## Mus musculus Exopolyphosphatase PRUNE1 (Prune1) [Q8BIW1] (entries 1 to 162 of 325)

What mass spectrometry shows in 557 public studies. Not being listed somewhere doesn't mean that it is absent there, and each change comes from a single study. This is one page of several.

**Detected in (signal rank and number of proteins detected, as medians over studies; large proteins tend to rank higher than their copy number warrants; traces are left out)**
germinal vesicle oocytes  no. 370 of 3800 (2 studies, 350 to 400)
2-cell embryo  no. 300 of 1800 (2 studies, 280 to 320)
1-cell embryo  no. 320 of 2000 (2 studies, 310 to 330)
4-cell embryo  no. 330 of 1700 (4 studies, 300 to 720)
oocytes and preimplantation embryos  no. 420 of 2600 (1 study)
full-grown oocytes  no. 480 of 3200 (2 studies, 460 to 500)
MII oocytes  no. 520 of 3800 (4 studies, 270 to 780)
late 2-cell embryo  no. 630 of 5200 (2 studies, 590 to 660)
8-cell embryo  no. 380 of 1900 (4 studies, 330 to 840)
metaphase II oocytes  no. 360 of 1600 (1 study)
mini-oocytes  no. 710 of 6000 (1 study)
late 1-cell embryo  no. 660 of 5200 (2 studies, 640 to 690)
morula  no. 450 of 2400 (4 studies, 400 to 890)
oocytes  no. 420 of 2000 (7 studies, 250 to 1100)
blastocyst  no. 720 of 4200 (5 studies, 690 to 1700)
iKras PDAC cells  no. 810 of 5100 (1 study)
spermatocytes  no. 990 of 7000 (1 study)
nucleus pulposus  no. 820 of 4300 (1 study)
soleus muscle  no. 820 of 4200 (7 studies, 600 to 1300)
rectus femoris muscle  no. 720 of 2700 (1 study)
midbrain  no. 1000 of 5100 (1 study)
primary neurons  no. 1500 of 9200 (1 study)
peripheral nerve  no. 860 of 2900 (1 study)
muscle stem cells  no. 1400 of 6900 (1 study)
spermatogonia  no. 1300 of 5900 (2 studies, 840 to 1700)
CGR8 cells  no. 1300 of 6000 (1 study)
immortalized macrophages  no. 1200 of 4900 (1 study)
glomeruli  no. 1700 of 9700 (1 study)
hypothalamus  no. 1200 of 5000 (8 studies, middle half 1100 to 2500)
cortical neurons  no. 1300 of 5500 (7 studies, 810 to 2000)
embryo head  no. 1600 of 7400 (1 study)
gastrocnemius muscle  no. 1100 of 3400 (5 studies, 950 to 1200)
embryo  no. 1300 of 5400 (2 studies, 580 to 2100)
sciatic nerve  no. 1300 of 5500 (6 studies, 830 to 1700)
ventral tegmental area  no. 1100 of 3200 (1 study)
diaphragm  no. 1500 of 6100 (1 study)
skeletal muscle  no. 1100 of 3500 (14 studies, middle half 900 to 1200)
Hepa 1-6 cells  no. 1700 of 7800 (1 study)
lung fibroblasts  no. 1600 of 7100 (1 study)
extensor digitorum longus muscle  no. 1100 of 3400 (2 studies)
pluripotent stem cells  no. 1700 of 7000 (1 study)
thalamus  no. 1900 of 8800 (1 study)
triceps brachii muscle  no. 890 of 2000 (1 study)
quadriceps muscle  no. 1100 of 3100 (3 studies, 1100 to 1900)
gastruloids  no. 1400 of 5000 (1 study)
AML12 cells  no. 1300 of 4100 (3 studies, 1000 to 1500)
embryonic stem cells  no. 1400 of 4900 (26 studies, middle half 1200 to 1900)
lung neutrophils  no. 1300 of 4200 (1 study)
C2C12 myotubes  no. 1300 of 3700 (4 studies, 700 to 2400)
prefrontal cortex  no. 1600 of 5600 (4 studies, 1300 to 2000)
NCU10K cells  no. 1300 of 3600 (1 study)
mixed forebrain culture  no. 1300 of 3300 (1 study)
brainstem  no. 1500 of 5000 (2 studies, 1500 to 1600)
dorsal root ganglion  no. 2000 of 7900 (3 studies, 1500 to 2000)
cerebellum  no. 1500 of 4500 (10 studies, middle half 1300 to 1900)
muscle-tendon junction  no. 1300 of 3400 (1 study)
brain  no. 1600 of 5000 (44 studies, middle half 1300 to 1900)
subcutaneous adipose tissue  no. 1800 of 6200 (2 studies, 1600 to 2000)
muscle  no. 1300 of 3500 (2 studies, 1300 to 1400)
hepatoma cells  no. 2100 of 8600 (1 study)
cortex  no. 1700 of 5400 (2 studies, 1500 to 1800)
striatum  no. 1700 of 5700 (7 studies, 1000 to 3900)
testis  no. 1800 of 5900 (7 studies, 1300 to 2200)
C2C12 cells  no. 2000 of 7200 (1 study)
neural stem cells  no. 1800 of 6000 (2 studies, 1600 to 2100)
visceral adipose tissue  no. 1900 of 6300 (2 studies, 1700 to 2100)
Hoxb8-derived macrophages  no. 1700 of 5100 (2 studies, 1400 to 2000)
tibialis anterior muscle  no. 1200 of 2500 (2 studies, 950 to 1400)
podocytes  no. 1800 of 5500 (2 studies, 1700 to 1800)
left atrium  no. 1800 of 5500 (1 study)
inhibitory forebrain neurons  no. 1500 of 3800 (1 study)
heart left ventricle  no. 1600 of 4200 (5 studies, 770 to 2100)
E0771 cells  no. 1900 of 6000 (1 study)
nucleus accumbens  no. 1900 of 5400 (1 study)
fetal liver HSPCs  no. 1600 of 3800 (1 study)
right ventricle  no. 1800 of 5000 (2 studies, 1800 to 1900)
medial prefrontal cortex  no. 1300 of 2400 (1 study)
cortico-hippocampal neurons  no. 1600 of 3800 (1 study)
hippocampal neurons  no. 2300 of 7300 (2 studies, 1700 to 2800)
left ventricle  no. 1800 of 4800 (5 studies, 1200 to 2900)
corpus callosum  no. 1900 of 5100 (2 studies, 1600 to 2200)
KPK cells  no. 1600 of 3700 (1 study)
tenocytes  no. 2100 of 6200 (1 study)
hippocampus  no. 1800 of 4500 (36 studies, middle half 1400 to 2100)
cerebral cortex  no. 1900 of 4800 (14 studies, middle half 1400 to 2200)
gonadal white adipocytes  no. 2400 of 7600 (1 study)
pericytes  no. 1900 of 5000 (1 study)
pancreatic cancer cells  no. 2300 of 7100 (1 study)
right atrium  no. 2000 of 5500 (1 study)
pancreatic cancer organoids  no. 2000 of 5100 (1 study)
ovary  no. 2300 of 6900 (2 studies, 2200 to 2400)
cultured hippocampal neurons  no. 1800 of 4400 (1 study)
embryonic cerebral cortex  no. 2200 of 6200 (2 studies, 2100 to 2200)
forebrain  no. 1900 of 4700 (2 studies, 1200 to 2600)
kidney glomerulus  no. 2600 of 8800 (1 study)
neocortex  no. 2000 of 5100 (1 study)
spinal cord  no. 1600 of 3400 (4 studies, 1400 to 2600)
blood plasma  no. 1400 of 2400 (1 study)
gonadal adipose tissue  no. 2300 of 6400 (1 study)
hematopoietic progenitor cells  no. 2400 of 6600 (1 study)
embryonic fibroblasts  no. 2400 of 6400 (19 studies, middle half 1900 to 3300)
cancer-associated fibroblasts  no. 2200 of 5500 (1 study)
Hoxb8-derived neutrophils  no. 1900 of 3900 (1 study)
B16 cells  no. 2300 of 5600 (1 study)
glomerulus  no. 2400 of 6100 (3 studies, 2100 to 3100)
posterior presomitic mesoderm  no. 2600 of 7400 (1 study)
heart  no. 2000 of 4100 (27 studies, middle half 1600 to 2100)
somites  no. 2700 of 7500 (1 study)
blood progenitor cells  no. 2800 of 8300 (1 study)
head  no. 2400 of 5800 (1 study)
bone marrow neutrophils  no. 2000 of 4100 (2 studies, 1800 to 2300)
preosteoclasts  no. 2400 of 5600 (1 study)
calvarial osteoblasts  no. 2200 of 4800 (1 study)
tendon  no. 1900 of 3600 (1 study)
pancreatic islets  no. 2700 of 7200 (4 studies, 2300 to 3100)
B16-F10 cells  no. 2700 of 7400 (1 study)
kidney  no. 2400 of 5800 (20 studies, middle half 2000 to 2900)
3T3-L1 adipocytes  no. 1800 of 3000 (1 study)
anterior presomitic mesoderm  no. 2800 of 7500 (1 study)
natural killer cells  no. 2200 of 4600 (2 studies, 2100 to 2300)
neural retina  no. 2600 of 6200 (2 studies, 2200 to 3000)
adipose tissue  no. 2600 of 6500 (1 study)
cultured microglia  no. 2700 of 7000 (1 study)
hippocampal CA pyramidal cell layer  no. 2000 of 3800 (1 study)
ML-1 cells  no. 2800 of 7000 (1 study)
circle of Willis  no. 2100 of 4000 (1 study)
forebrain excitatory neurons  no. 2300 of 4700 (1 study)
LLC cells  no. 2500 of 5500 (1 study)
splenic red pulp macrophages  no. 2700 of 6400 (1 study)
bone marrow-derived dendritic cells  no. 1900 of 3200 (1 study)
NIH-3T3 cells  no. 2300 of 4600 (6 studies, 1700 to 4100)
sperm  no. 2300 of 4600 (2 studies, 1800 to 2800)
lens fiber cells  no. 1600 of 2400 (1 study)
cardiac outflow tract  no. 2700 of 6200 (1 study)
dentate gyrus granule cell layer  no. 2100 of 3700 (1 study)
bone marrow  no. 3000 of 7600 (2 studies, 2100 to 3900)
cortical cultures (Mus musculus with Human alphaherpesvirus 1)  no. 2200 of 4100 (1 study)
round spermatids  no. 2800 of 6100 (2 studies, 2600 to 2900)
brown adipose tissue  no. 2600 of 5600 (6 studies, 1600 to 3000)
epididymal white adipose tissue  no. 2600 of 5500 (4 studies, 2500 to 3400)
retinal progenitor cells  no. 2400 of 4700 (1 study)
lung  no. 2800 of 6300 (13 studies, middle half 2400 to 3400)
gastric epithelial cells  no. 2300 of 4400 (1 study)
bone marrow-derived macrophages  no. 2800 of 6300 (6 studies, 1400 to 3500)
T cells  no. 3100 of 7400 (1 study)
liver  no. 2700 of 5700 (53 studies, middle half 2200 to 3200)
MIN6 cells  no. 3300 of 8300 (1 study)
γδT17 cells  no. 2800 of 6100 (1 study)
MutuDC cells  no. 2900 of 6400 (1 study)
small cell lung cancer cells  no. 2800 of 5700 (1 study)
subcutaneous white adipose tissue  no. 2900 of 6100 (3 studies, 2400 to 3000)
blood myeloid cells  no. 2800 of 6000 (1 study)
stomach  no. 3200 of 7700 (3 studies, 2600 to 3300)
aorta  no. 2400 of 4400 (3 studies, 130 to 2800)
reprogrammed hepatocytes  no. 2300 of 3800 (1 study)
macrophages  no. 2700 of 5500 (2 studies, 2600 to 2900)
cortical thymic epithelial cells  no. 2000 of 2900 (1 study)
BV-2 cells  no. 2900 of 6100 (4 studies, 1400 to 3600)
spleen  no. 3200 of 7500 (9 studies, middle half 2700 to 3500)
preCFU-E bone marrow progenitors  no. 2500 of 4400 (1 study)
brain endothelial cells  no. 2800 of 5500 (3 studies, 2100 to 3200)
spinal cord stem cell cultures  no. 2600 of 4900 (1 study)